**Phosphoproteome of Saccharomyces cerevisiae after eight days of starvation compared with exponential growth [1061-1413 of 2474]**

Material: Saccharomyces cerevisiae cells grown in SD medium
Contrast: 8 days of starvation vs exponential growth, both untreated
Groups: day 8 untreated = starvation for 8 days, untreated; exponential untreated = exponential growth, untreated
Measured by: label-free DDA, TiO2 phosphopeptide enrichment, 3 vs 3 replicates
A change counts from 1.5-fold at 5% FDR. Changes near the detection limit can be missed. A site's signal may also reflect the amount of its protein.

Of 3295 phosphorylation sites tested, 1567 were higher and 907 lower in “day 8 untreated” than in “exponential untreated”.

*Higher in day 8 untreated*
BNA1 S176 3-hydroxyanthranilate 3,4-dioxygenase [P47096]	5.3-fold
FUN26 S27 Nucleoside transporter FUN26 [P31381]	5.3-fold
TDA1 S383 Serine/threonine-protein kinase TDA1 [Q03533]	5.3-fold
CRN1 S465 Coronin-like protein [Q06440]	5.3-fold
DEF1 S273 RNA polymerase II degradation factor 1 [P35732]	5.3-fold
AKL1 S420 Serine/threonine-protein kinase AKL1 [P38080]	5.2-fold
YRB2 S179 Ran-specific GTPase-activating protein 2 [P40517]	5.2-fold
PDI1 S362 Protein disulfide-isomerase [P17967]	5.2-fold
RAM1 S38 Protein farnesyltransferase subunit beta [P22007]	5.2-fold
SUI3 S40 Eukaryotic translation initiation factor 2 subunit beta [P09064]	5.1-fold
POM34 T273 Nucleoporin POM34 [Q12445]	5.1-fold
RIM15 S709 Serine/threonine-protein kinase RIM15 [P43565]	5.1-fold
YLR177W S34 Uncharacterized protein YLR177W [Q06251]	5.1-fold
GIP2 T198 GLC7-interacting protein 2 [P40036]	5.1-fold
HPC2 S128 Histone promoter control protein 2 [Q01448]	5.1-fold
RPS1B S245 Small ribosomal subunit protein eS1B [P23248]	5-fold
AIM21 S284 Altered inheritance of mitochondria protein 21 [P40563]	5-fold
LAM6 T343 Membrane-anchored lipid-binding protein LAM6 [Q08001]	5-fold
PSP1 S238 Protein PSP1 [P50896]	5-fold
SIP2 S137 SNF1 protein kinase subunit beta-2 [P34164]	5-fold
SSD1 S164 Protein SSD1 [P24276]	5-fold
YRB2 S14 Ran-specific GTPase-activating protein 2 [P40517]	5-fold
PDR16 S346 Phosphatidylinositol transfer protein PDR16 [P53860]	5-fold
THS1 S195 Threonine--tRNA ligase, cytoplasmic [P04801]	5-fold
EDE1 T1307 EH domain-containing and endocytosis protein 1 [P34216]	4.9-fold
SAT4 T68 Serine/threonine-protein kinase HAL4/SAT4 [P25333]	4.9-fold
APL5 S755 AP-3 complex subunit delta [Q08951]	4.9-fold
GLN3 S469 Nitrogen regulatory protein GLN3 [P18494]	4.9-fold
SEC53 S240 Phosphomannomutase [P07283]	4.9-fold
COG3 S645 Conserved oligomeric Golgi complex subunit 3 [P40094]	4.9-fold
PIN4 S191 RNA-binding protein PIN4 [P34217]	4.9-fold
SND1 S301 SRP-independent targeting protein 1 [Q04007]	4.9-fold
NPR1 S353 Nitrogen permease reactivator protein [P22211]	4.9-fold
DBP5 S25 ATP-dependent RNA helicase DBP5 [P20449]	4.9-fold
CDC33 S15 Eukaryotic translation initiation factor 4E [P07260]	4.9-fold
YMR253C S38 Uncharacterized membrane protein YMR253C [Q04835]	4.9-fold
DEF1 S260 RNA polymerase II degradation factor 1 [P35732]	4.9-fold
FBA1 S96 Fructose-bisphosphate aldolase [P14540]	4.8-fold
YRO2 S301 Protein YRO2 [P38079]	4.8-fold
UBX7 T349 UBX domain-containing protein 7 [P38349]	4.8-fold
PTK2 S13 Serine/threonine-protein kinase PTK2/STK2 [P47116]	4.8-fold
RIM15 T1360 Serine/threonine-protein kinase RIM15 [P43565]	4.8-fold
AIM21 S620 Altered inheritance of mitochondria protein 21 [P40563]	4.7-fold
IGO1 S64 mRNA stability protein IGO1 [P53897]	4.7-fold
NUD1 S417 Protein NUD1 [P32336]	4.7-fold
RTG1 S52 Retrograde regulation protein 1 [P32607]	4.7-fold
TIF4631 S503 Eukaryotic initiation factor 4F subunit p150 [P39935]	4.7-fold
TRS85 S95 Trafficking protein particle complex III-specific subunit 85 [P46944]	4.7-fold
SOK1 S37 Protein SOK1 [P40317]	4.7-fold
NOP6 S45 Nucleolar protein 6 [Q07623]	4.7-fold
BYE1 S216 Transcription factor BYE1 [P36106]	4.7-fold
SEC9 S192 Protein transport protein SEC9 [P40357]	4.7-fold
BNI1 T1918 Protein BNI1 [P41832]	4.7-fold
SOD1 S24 Superoxide dismutase [Cu-Zn] [P00445]	4.7-fold
RSC2 T249 Chromatin structure-remodeling complex subunit RSC2 [Q06488]	4.6-fold
RTC1 S1129 and/or S1133 Restriction of telomere capping protein 1 [Q08281]	4.6-fold
YPI1 S133 Type 1 phosphatases regulator YPI1 [P43587]	4.6-fold
HBT1 S959 Protein HBT1 [Q07653]	4.6-fold
PUF3 S203 mRNA-binding protein PUF3 [Q07807]	4.6-fold
DUT1 T89 Deoxyuridine 5'-triphosphate nucleotidohydrolase [P33317]	4.6-fold
GTS1 T249 Protein GTS1 [P40956]	4.5-fold
EDC1 S82 Enhancer of mRNA-decapping protein 1 [P53080]	4.5-fold
SMY2 S545 Protein SMY2 [P32909]	4.5-fold
YLR177W S31 Uncharacterized protein YLR177W [Q06251]	4.4-fold
CIC1 S359 Proteasome-interacting protein CIC1 [P38779]	4.4-fold
KIC1 T1073 Serine/threonine-protein kinase KIC1 [P38692]	4.4-fold
HAP4 S288 Transcriptional activator HAP4 [P14064]	4.4-fold
YCK2 S69 Casein kinase I homolog 2 [P23292]	4.4-fold
EIS1 S19 Eisosome protein 1 [Q05050]	4.4-fold
SAP155 S58 SIT4-associating protein SAP155 [P43612]	4.4-fold
HOM3 T507 Aspartokinase [P10869]	4.4-fold
MTR2 T125 mRNA transport regulator MTR2 [P34232]	4.4-fold
MYO5 S357 Myosin-5 [Q04439]	4.4-fold
UBP12 S840 Ubiquitin carboxyl-terminal hydrolase 12 [P39538]	4.3-fold
VAM7 S232 Vacuolar morphogenesis protein 7 [P32912]	4.3-fold
YRO2 S299 Protein YRO2 [P38079]	4.3-fold
MSC3 S123 Meiotic sister-chromatid recombination protein 3 [Q05812]	4.3-fold
TEF1 S157 Elongation factor 1-alpha [P02994]	4.3-fold
STP4 S360 Zinc finger protein STP4 [Q07351]	4.3-fold
PLP1 S224 and/or S226 Phosducin-like protein 1 [Q04004]	4.3-fold
RPN1 S187 26S proteasome regulatory subunit RPN1 [P38764]	4.3-fold
RSC2 T243 Chromatin structure-remodeling complex subunit RSC2 [Q06488]	4.3-fold
AGP1 S101 General amino acid permease AGP1 [P25376]	4.2-fold
STE20 S195 Serine/threonine-protein kinase STE20 [Q03497]	4.2-fold
SGT1 S307 Protein SGT1 [Q08446]	4.2-fold
LRE1 S156 Laminarase-resistance protein LRE1 [P25579]	4.2-fold
YPL071C S21 Uncharacterized protein YPL071C [Q02864]	4.2-fold
TRI1 S113 Protein TRI1 [Q05024]	4.2-fold
RPC19 T15 DNA-directed RNA polymerases I and III subunit RPAC2 [P28000]	4.2-fold
BUD21 S144 U3 small nucleolar RNA-associated protein 16 [Q08492]	4.1-fold
LAM5 S106 Membrane-anchored lipid-binding protein LAM5 [P43560]	4.1-fold
SWH1 T694 Oxysterol-binding protein homolog 1 [P35845]	4.1-fold
SNT1 S92 Probable DNA-binding protein SNT1 [P25357]	4.1-fold
ASK10 S344 Activator of SKN7 protein 10 [P48361]	4-fold
BNI4 S570 Protein BNI4 [P53858]	4-fold
HBT1 S659 Protein HBT1 [Q07653]	4-fold
NNK1 S149 Nitrogen network kinase 1 [P36003]	4-fold
CRP1 S440 Cruciform DNA-recognizing protein 1 [P38845]	4-fold
PFK2 S167 ATP-dependent 6-phosphofructokinase subunit beta [P16862]	4-fold
CBF5 S47 H/ACA ribonucleoprotein complex subunit CBF5 [P33322]	4-fold
MCK1 S24 Protein kinase MCK1 [P21965]	4-fold
EIS1 S171 Eisosome protein 1 [Q05050]	4-fold
PFK1 S188 ATP-dependent 6-phosphofructokinase subunit alpha [P16861]	4-fold
PAN1 T570 Actin cytoskeleton-regulatory complex protein PAN1 [P32521]	3.9-fold
RSC4 S413 Chromatin structure-remodeling complex subunit RSC4 [Q02206]	3.9-fold
BAP2 S16 Leu/Val/Ile amino-acid permease [P38084]	3.9-fold
EAP1 S327 Protein EAP1 [P36041]	3.9-fold
ABP1 S223 Actin-binding protein [P15891]	3.9-fold
MIG1 S278 Regulatory protein MIG1 [P27705]	3.9-fold
LHP1 S264 La protein homolog [P33399]	3.9-fold
AIR2 T16 Protein AIR2 [Q12476]	3.9-fold
ADR1 S230 Regulatory protein ADR1 [P07248]	3.9-fold
NUP2 S84 Nucleoporin NUP2 [P32499]	3.9-fold
MAM3 S523 Protein MAM3 [Q12296]	3.9-fold
TFG1 T200 Transcription initiation factor IIF subunit alpha [P41895]	3.8-fold
ATG1 S647 Serine/threonine-protein kinase ATG1 [P53104]	3.8-fold
RPH1 S426 DNA damage-responsive transcriptional repressor RPH1 [P39956]	3.8-fold

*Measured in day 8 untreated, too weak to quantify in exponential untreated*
LCB4 S150 Sphingoid long chain base kinase 4 [Q12246]	3/3 replicates
UBX3 S14 UBX domain-containing protein 3 [Q12229]	3/3 replicates
HRK1 S549 Serine/threonine-protein kinase HRK1 [Q08732]	3/3 replicates
ARK1 S569 Actin-regulating kinase 1 [P53974]	3/3 replicates
NUM1 S357 Nuclear migration protein NUM1 [Q00402]	3/3 replicates
NPR3 S315 Nitrogen permease regulator 3 [P38742]	3/3 replicates
HSP104 S454 Heat shock protein 104 [P31539]	3/3 replicates
EAP1 S30 Protein EAP1 [P36041]	3/3 replicates
ACC1 S461 Acetyl-CoA carboxylase [Q00955]	3/3 replicates
CRN1 S476 Coronin-like protein [Q06440]	3/3 replicates
ALD3 S359 Aldehyde dehydrogenase [NAD(P)+] 2 [P54114]	3/3 replicates
ECM30 T1069 Protein ECM30 [Q06673]	3/3 replicates
BDP1 T26 Transcription factor TFIIIB component B'' [P46678]	3/3 replicates
SRC1 T291 Inner nuclear membrane protein SRC1 [Q03707]	3/3 replicates
SRC1 T287 Inner nuclear membrane protein SRC1 [Q03707]	3/3 replicates
BRE5 S252 UBP3-associated protein BRE5 [P53741]	3/3 replicates
TCO89 S122 Target of rapamycin complex 1 subunit TCO89 [Q08921]	3/3 replicates
YJL055W T115 LOG family protein YJL055W [P47044]	3/3 replicates
YDL218W S299 Uncharacterized membrane protein YDL218W [Q07629]	3/3 replicates
IML1 T743 Vacuolar membrane-associated protein IML1 [P47170]	3/3 replicates
GAC1 T631 Serine/threonine-protein phosphatase 1 regulatory subunit GAC1 [P28006]	3/3 replicates
VNX1 T29 Low affinity vacuolar monovalent cation/H(+) antiporter [P42839]	3/3 replicates
HXK2 S293 Hexokinase-2 [P04807]	3/3 replicates
UIP4 T127 ULP1-interacting protein 4 [Q08926]	3/3 replicates
SPT6 S142 Transcription elongation factor SPT6 [P23615]	3/3 replicates
GRX2 S123 Glutaredoxin-2 [P17695]	3/3 replicates
NOP1 S116 rRNA 2'-O-methyltransferase fibrillarin [P15646]	3/3 replicates
GPM2 S178 Phosphoglycerate mutase 2 [Q12008]	3/3 replicates
YLR352W S627 F-box protein YLR352W [Q06479]	3/3 replicates
AKL1 T603 Serine/threonine-protein kinase AKL1 [P38080]	3/3 replicates
TPM1 S65 Tropomyosin-1 [P17536]	3/3 replicates
DUF1 T688 and/or T693 DUB-associated factor 1 [Q99247]	3/3 replicates
CTR1 S335 Copper transport protein CTR1 [P49573]	3/3 replicates
TCO89 S327 Target of rapamycin complex 1 subunit TCO89 [Q08921]	3/3 replicates
PAB1 S125 Polyadenylate-binding protein, cytoplasmic and nuclear [P04147]	3/3 replicates
FAS2 S958 Fatty acid synthase subunit alpha [P19097]	3/3 replicates
HRK1 T495 Serine/threonine-protein kinase HRK1 [Q08732]	3/3 replicates
ARK1 S522 Actin-regulating kinase 1 [P53974]	3/3 replicates
ESS1 S105 Peptidyl-prolyl cis-trans isomerase ESS1 [P22696]	3/3 replicates
YLR419W S140 Putative ATP-dependent RNA helicase YLR419W [Q06698]	3/3 replicates
TEF1 S438 Elongation factor 1-alpha [P02994]	3/3 replicates
SMA1 S92 and/or S93 and/or T94 Spore membrane assembly protein 1 [Q02651]	3/3 replicates
RAS2 S198 Ras-like protein 2 [P01120]	3/3 replicates
AIM21 T18 Altered inheritance of mitochondria protein 21 [P40563]	3/3 replicates
PKH2 S664 Serine/threonine-protein kinase PKH2 [Q12236]	3/3 replicates
AIM3 S847 Altered inheritance of mitochondria protein 3 [P38266]	3/3 replicates
WAR1 T128 Weak acid resistance protein 1 [Q03631]	3/3 replicates
YAR1 T161 Ankyrin repeat-containing protein YAR1 [P46683]	3/3 replicates
NUP159 S402 Nucleoporin NUP159 [P40477]	3/3 replicates
BBC1 S565 Myosin tail region-interacting protein MTI1 [P47068]	3/3 replicates
PSK1 S626 Serine/threonine-protein kinase PSK1 [P31374]	3/3 replicates
SKY1 S58 Serine/threonine-protein kinase SKY1 [Q03656]	3/3 replicates
NIP1 S103 Eukaryotic translation initiation factor 3 subunit C [P32497]	3/3 replicates
APL4 S7 AP-1 complex subunit gamma-1 [Q12028]	3/3 replicates
KKQ8 S131 Probable serine/threonine-protein kinase KKQ8 [P36004]	3/3 replicates
RTK1 S116 Probable serine/threonine-protein kinase RTK1 [Q12100]	3/3 replicates
SEC24 S693 Protein transport protein SEC24 [P40482]	3/3 replicates
GPA2 T13 Guanine nucleotide-binding protein alpha-2 subunit [P10823]	3/3 replicates
LEU1 S44 3-isopropylmalate dehydratase [P07264]	3/3 replicates
PFK26 S42 6-phosphofructo-2-kinase 1 [P40433]	3/3 replicates
PAN1 S753 Actin cytoskeleton-regulatory complex protein PAN1 [P32521]	3/3 replicates
UTP23 S215 rRNA-processing protein UTP23 [Q12339]	3/3 replicates
PRP28 T53 Pre-mRNA-splicing ATP-dependent RNA helicase PRP28 [P23394]	3/3 replicates
GTT1 S56 Glutathione S-transferase 1 [P40582]	3/3 replicates
SKY1 S67 Serine/threonine-protein kinase SKY1 [Q03656]	3/3 replicates
CYS4 T128 Cystathionine beta-synthase [P32582]	3/3 replicates
PMU1 S111 Probable phosphoglycerate mutase PMU1 [P36069]	3/3 replicates
PEX30 S511 Peroxisomal membrane protein PEX30 [Q06169]	3/3 replicates
AIM21 S185 Altered inheritance of mitochondria protein 21 [P40563]	3/3 replicates
YDJ1 T183 Mitochondrial protein import protein MAS5 [P25491]	3/3 replicates
VPS45 S22 Vacuolar protein sorting-associated protein 45 [P38932]	3/3 replicates
HBT1 S311 Protein HBT1 [Q07653]	3/3 replicates
PSP2 S329 and/or T333 Protein PSP2 [P50109]	3/3 replicates
RIM15 S1502 Serine/threonine-protein kinase RIM15 [P43565]	3/3 replicates
RGR1 T1036 Mediator of RNA polymerase II transcription subunit 14 [P19263]	3/3 replicates
GIP2 S117 GLC7-interacting protein 2 [P40036]	3/3 replicates
SAP155 S616 SIT4-associating protein SAP155 [P43612]	3/3 replicates
VAC8 S18 Vacuolar protein 8 [P39968]	3/3 replicates
HSP42 S182 Heat shock protein 42 [Q12329]	3/3 replicates
MCR1 S100 NADH-cytochrome b5 reductase 2 [P36060]	3/3 replicates
TEF1 S163 Elongation factor 1-alpha [P02994]	3/3 replicates
ARP8 S233 Actin-like protein ARP8 [Q12386]	3/3 replicates
HSP26 S144 Heat shock protein 26 [P15992]	3/3 replicates
ROG3 S473 Protein ROG3 [P43602]	3/3 replicates
RTN2 S242 Reticulon-like protein 2 [Q12443]	3/3 replicates
SGT1 S156 Protein SGT1 [Q08446]	3/3 replicates
SSA1 S326 Heat shock protein SSA1 [P10591]	3/3 replicates
SFK1 S101 Protein SFK1 [P35735]	3/3 replicates
RPB2 S156 DNA-directed RNA polymerase II subunit RPB2 [P08518]	3/3 replicates
SRP101 S235 Signal recognition particle receptor subunit alpha homolog [P32916]	3/3 replicates
EDC1 S85 Enhancer of mRNA-decapping protein 1 [P53080]	3/3 replicates
YGL185C S366 Putative 2-hydroxyacid dehydrogenase YGL185C [P53100]	3/3 replicates
NUP100 S730 Nucleoporin NUP100/NSP100 [Q02629]	3/3 replicates
YFR016C S502 Uncharacterized protein YFR016C [P43597]	3/3 replicates
SSD1 S489 Protein SSD1 [P24276]	3/3 replicates
PHM7 S787 Phosphate metabolism protein 7 [Q12252]	3/3 replicates
PIG2 S296 GSY2-interacting protein PIG2 [P40187]	3/3 replicates
SRF1 S152 Regulator of phospholipase D SRF1 [Q12516]	3/3 replicates
RET2 S328 Coatomer subunit delta [P43621]	3/3 replicates
DPH5 S172 Diphthine methyl ester synthase [P32469]	3/3 replicates
STM1 T181 Suppressor protein STM1 [P39015]	3/3 replicates
HMG2 T565 3-hydroxy-3-methylglutaryl-coenzyme A reductase 2 [P12684]	3/3 replicates
NAB6 T550 RNA-binding protein NAB6 [Q03735]	3/3 replicates
NAM7 S495 ATP-dependent helicase NAM7 [P30771]	3/3 replicates
NUP2 S164 Nucleoporin NUP2 [P32499]	3/3 replicates
TSL1 S208 Trehalose synthase complex regulatory subunit TSL1 [P38427]	3/3 replicates
RTC5 S152 Restriction of telomere capping protein 5 [Q12108]	3/3 replicates
NPL6 S378 Chromatin structure-remodeling complex subunit RSC7 [P32832]	3/3 replicates
VNX1 T118 Low affinity vacuolar monovalent cation/H(+) antiporter [P42839]	3/3 replicates
GUT1 S96 Glycerol kinase [P32190]	3/3 replicates
UTP20 S1827 U3 small nucleolar RNA-associated protein 20 [P35194]	3/3 replicates
CTF4 S377 DNA polymerase alpha-binding protein [Q01454]	3/3 replicates
SSA1 S495 Heat shock protein SSA1 [P10591]	3/3 replicates
NOP13 S101 Nucleolar protein 13 [P53883]	3/3 replicates
SYH1 S332 SMY2 homolog 2 [Q02875]	3/3 replicates
SWA2 S48 Auxilin-like clathrin uncoating factor SWA2 [Q06677]	3/3 replicates
RTT105 S78 Regulator of Ty1 transposition protein 105 [P40063]	3/3 replicates
YVC1 T603 Calcium channel YVC1 [Q12324]	3/3 replicates

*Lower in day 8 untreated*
YHR097C T205 Uncharacterized protein YHR097C [P38809]	5-fold
YTA6 S285 Probable 26S proteasome subunit YTA6 [P40328]	5-fold
CAF20 S154 Cap-associated protein CAF20 [P12962]	5-fold
PEA2 S230 Protein PEA2 [P40091]	4.9-fold
NNK1 S636 Nitrogen network kinase 1 [P36003]	4.9-fold
DPB3 S189 DNA polymerase epsilon subunit C [P27344]	4.9-fold
GAL11 S783 Mediator of RNA polymerase II transcription subunit 15 [P19659]	4.8-fold
KIN1 S973 Serine/threonine protein kinase KIN1 [P13185]	4.8-fold
ECM3 S291 Protein ECM3 [Q99252]	4.8-fold
CDC9 S75 DNA ligase 1 [P04819]	4.8-fold
SYH1 T350 SMY2 homolog 2 [Q02875]	4.8-fold
BFR2 S44 Protein BFR2 [Q06631]	4.8-fold
BAP2 S24 Leu/Val/Ile amino-acid permease [P38084]	4.8-fold
VRP1 S762 Verprolin [P37370]	4.8-fold
YNL095C T418 Uncharacterized transporter YNL095C [P53932]	4.7-fold
PMT2 S39 Dolichyl-phosphate-mannose--protein mannosyltransferase 2 [P31382]	4.7-fold
PMT2 S38 Dolichyl-phosphate-mannose--protein mannosyltransferase 2 [P31382]	4.7-fold
SLM2 T588 Phosphatidylinositol 4,5-bisphosphate-binding protein SLM2 [P53955]	4.7-fold
APM4 S181 AP-2 complex subunit mu [Q99186]	4.7-fold
PSY4 S434 Serine/threonine-protein phosphatase 4 regulatory subunit 2 [P38193]	4.7-fold
CCC1 S52 Protein CCC1 [P47818]	4.7-fold
BUD3 S777 Bud site selection protein 3 [P25558]	4.7-fold
PTK2 S752 Serine/threonine-protein kinase PTK2/STK2 [P47116]	4.7-fold
ZRG17 S498 Protein ZRG17 [P53735]	4.7-fold
BEM2 S1012 GTPase-activating protein BEM2/IPL2 [P39960]	4.6-fold
MSS4 S272 Phosphatidylinositol 4-phosphate 5-kinase MSS4 [P38994]	4.6-fold
RGC1 S1059 Regulator of the glycerol channel 1 [Q06108]	4.6-fold
VSB1 S153 Vacuolar basic amino acid transporter VSB1 [P53273]	4.6-fold
VAN1 S25 Mannan polymerase I complex VAN1 subunit [P23642]	4.6-fold
ICS2 S124 Increased copper sensitivity protein 2 [P38284]	4.6-fold
ATG23 S429 Autophagy-related protein 23 [Q06671]	4.6-fold
NEW1 T1191 [NU+] prion formation protein 1 [Q08972]	4.6-fold
RCN2 S152 Regulator of calcineurin 2 [Q12044]	4.6-fold
USA1 S379 U1 SNP1-associating protein 1 [Q03714]	4.6-fold
GPD1 S27 Glycerol-3-phosphate dehydrogenase [NAD(+)] 1 [Q00055]	4.5-fold
KSP1 S117 Serine/threonine-protein kinase KSP1 [P38691]	4.5-fold
SYG1 S859 Protein SYG1 [P40528]	4.5-fold
ABF1 S720 ARS-binding factor 1 [P14164]	4.5-fold
CKI1 S14 Choline kinase [P20485]	4.5-fold
MLP1 S1731 Protein MLP1 [Q02455]	4.5-fold
TOF1 S1213 Topoisomerase 1-associated factor 1 [P53840]	4.5-fold
GPD1 S24 Glycerol-3-phosphate dehydrogenase [NAD(+)] 1 [Q00055]	4.5-fold
KKQ8 S232 Probable serine/threonine-protein kinase KKQ8 [P36004]	4.5-fold
UTP14 S423 U3 small nucleolar RNA-associated protein 14 [Q04500]	4.5-fold
SSD1 S152 Protein SSD1 [P24276]	4.5-fold
SKG3 S27 Protein SKG3 [Q06315]	4.4-fold
SKG3 S31 Protein SKG3 [Q06315]	4.4-fold
NTE1 S634 Lysophospholipase NTE1 [Q04958]	4.4-fold
STU1 S87 and/or S88 Protein STU1 [P38198]	4.4-fold
TAF4 S4 Transcription initiation factor TFIID subunit 4 [P50105]	4.4-fold
KSP1 S815 Serine/threonine-protein kinase KSP1 [P38691]	4.4-fold
GIP4 S536 GLC7-interacting protein 4 [P39732]	4.3-fold
SSK1 S110 Osmolarity two-component system protein SSK1 [Q07084]	4.3-fold
SLM1 S150 Phosphatidylinositol 4,5-bisphosphate-binding protein SLM1 [P40485]	4.3-fold
IST2 S793 Increased sodium tolerance protein 2 [P38250]	4.3-fold
BFR2 S41 Protein BFR2 [Q06631]	4.3-fold
SLM1 S153 Phosphatidylinositol 4,5-bisphosphate-binding protein SLM1 [P40485]	4.2-fold
VHS2 S303 Protein VHS2 [P40463]	4.2-fold
PRP22 S293 Pre-mRNA-splicing factor ATP-dependent RNA helicase PRP22 [P24384]	4.2-fold
MDS3 T920 Negative regulator of sporulation MDS3 [P53094]	4.2-fold
SND1 S692 SRP-independent targeting protein 1 [Q04007]	4.2-fold
TAF4 S49 Transcription initiation factor TFIID subunit 4 [P50105]	4.2-fold
VIR1 S898 Protein virilizer [P53185]	4.1-fold
MDS3 S693 Negative regulator of sporulation MDS3 [P53094]	4.1-fold
MDS3 S1387 Negative regulator of sporulation MDS3 [P53094]	4.1-fold
SAC7 S37 GTPase-activating protein SAC7 [P17121]	4.1-fold
DNM1 S629 Dynamin-related protein DNM1 [P54861]	4.1-fold
CIP1 S345 Cyclin-dependent kinase inhibitor CIP1 [Q02606]	4.1-fold
EDE1 S1008 EH domain-containing and endocytosis protein 1 [P34216]	4.1-fold
SEG1 S450 Eisosome protein SEG1 [Q04279]	4.1-fold
RTC1 S1087 Restriction of telomere capping protein 1 [Q08281]	4.1-fold
BBP1 S73 Spindle pole component BBP1 [Q12365]	4-fold
MSC3 S660 Meiotic sister-chromatid recombination protein 3 [Q05812]	4-fold
SSK2 S54 MAP kinase kinase kinase SSK2 [P53599]	4-fold
YPK9 S108 Vacuolar cation-transporting ATPase YPK9 [Q12697]	4-fold
NUP145 S667 Nucleoporin NUP145 [P49687]	4-fold
SMY2 S96 Protein SMY2 [P32909]	4-fold
BDP1 S178 Transcription factor TFIIIB component B'' [P46678]	4-fold
MOB1 S36 DBF2 kinase activator protein MOB1 [P40484]	4-fold
SPA2 S988 Protein SPA2 [P23201]	4-fold
BUL1 S70 Ubiquitin ligase-binding protein BUL1 [P48524]	4-fold
YCK1 S422 Casein kinase I homolog 1 [P23291]	4-fold
HOG1 Y176 Mitogen-activated protein kinase HOG1 [P32485]	3.9-fold
FUN30 S451 ATP-dependent helicase FUN30 [P31380]	3.9-fold
SRF1 S45 Regulator of phospholipase D SRF1 [Q12516]	3.9-fold
SRC1 S204 Inner nuclear membrane protein SRC1 [Q03707]	3.9-fold
YBR287W S234 Uncharacterized transporter YBR287W [P38355]	3.9-fold
ECM21 S140 Protein ECM21 [P38167]	3.9-fold
CAN1 S38 Arginine permease CAN1 [P04817]	3.9-fold
NUP159 S940 Nucleoporin NUP159 [P40477]	3.9-fold
RCN2 S160 Regulator of calcineurin 2 [Q12044]	3.8-fold
MSC3 S64 Meiotic sister-chromatid recombination protein 3 [Q05812]	3.8-fold
ENT1 T388 Epsin-1 [Q12518]	3.8-fold
VTS1 S319 RNA-binding protein VTS1 [Q08831]	3.8-fold
UTP14 S424 U3 small nucleolar RNA-associated protein 14 [Q04500]	3.8-fold
EAF1 S969 Chromatin modification-related protein EAF1 [Q06337]	3.8-fold
NOT5 T306 General negative regulator of transcription subunit 5 [Q12514]	3.8-fold
MSC3 S80 Meiotic sister-chromatid recombination protein 3 [Q05812]	3.8-fold
KSP1 S113 Serine/threonine-protein kinase KSP1 [P38691]	3.7-fold
KIN2 S609 Serine/threonine-protein kinase KIN2 [P13186]	3.7-fold
LAM6 S58 Membrane-anchored lipid-binding protein LAM6 [Q08001]	3.7-fold
ART5 S158 Arrestin-related trafficking adapter 5 [P53244]	3.7-fold
NET1 S497 Nucleolar protein NET1 [P47035]	3.7-fold
ESC1 S1145 Silent chromatin protein ESC1 [Q03661]	3.7-fold
SMI1 S203 Cell wall assembly regulator SMI1 [P32566]	3.7-fold
NBP1 S260 NAP1-binding protein [P52919]	3.6-fold
SUM1 S379 Suppressor of mar1-1 protein [P46676]	3.6-fold
AKL1 S12 Serine/threonine-protein kinase AKL1 [P38080]	3.6-fold
HSF1 S471 Heat shock transcription factor [P10961]	3.6-fold
UGP1 S11 UTP--glucose-1-phosphate uridylyltransferase [P32861]	3.6-fold
SIN3 S1483 Transcriptional regulatory protein SIN3 [P22579]	3.6-fold
SGM1 T575 Protein SGM1 [P47166]	3.6-fold
CRP1 S343 Cruciform DNA-recognizing protein 1 [P38845]	3.5-fold
RTG3 S142 Retrograde regulation protein 3 [P38165]	3.5-fold
TSC11 S50 Target of rapamycin complex 2 subunit TSC11 [P40061]	3.5-fold
DDC1 S495 DNA damage checkpoint protein 1 [Q08949]	3.5-fold
TCO89 S104 Target of rapamycin complex 1 subunit TCO89 [Q08921]	3.5-fold
CWC24 S33 Pre-mRNA-splicing factor CWC24 [P53769]	3.5-fold